**Effect of deleting the Daxx C-terminal SUMO-interacting motif on its chromatin partners in mouse embryonic stem cells**

Daxx carries a C-terminal SUMO-interacting motif (SIM) that lets it bind SUMO-modified proteins. Daxx knockout mouse embryonic stem cells were rescued with either full-length 3xFLAG-Daxx or a version lacking this motif, and crosslinked chromatin was immunoprecipitated with an anti-FLAG antibody to compare which proteins co-purify with each form. Morc3 is itself heavily SUMOylated, so this design tests whether its association with Daxx depends on SUMO recognition.

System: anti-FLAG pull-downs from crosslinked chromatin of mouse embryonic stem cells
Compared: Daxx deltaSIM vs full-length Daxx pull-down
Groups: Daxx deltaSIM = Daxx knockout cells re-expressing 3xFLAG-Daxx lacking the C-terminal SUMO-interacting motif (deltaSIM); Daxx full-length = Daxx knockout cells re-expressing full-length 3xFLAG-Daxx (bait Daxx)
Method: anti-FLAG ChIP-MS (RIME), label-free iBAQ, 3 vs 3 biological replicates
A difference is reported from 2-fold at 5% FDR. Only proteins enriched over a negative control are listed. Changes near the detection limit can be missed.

Of 840 proteins tested, none was higher and 3 lower in “Daxx deltaSIM” than in “Daxx full-length”.

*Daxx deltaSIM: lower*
{"gene": "Morc3", "factor": "17×", "same_direction_in": "2/2"}
{"gene": "Sumo1", "factor": "3.7×", "same_direction_in": "3/3"}
{"gene": "Sumo2", "factor": "3.3×", "same_direction_in": "3/3"}

Morc3 drops sharply with the motif-deleted Daxx, and Sumo1 and Sumo2 fall as well. This fits a model in which Daxx recognises SUMOylated Morc3 through its SIM.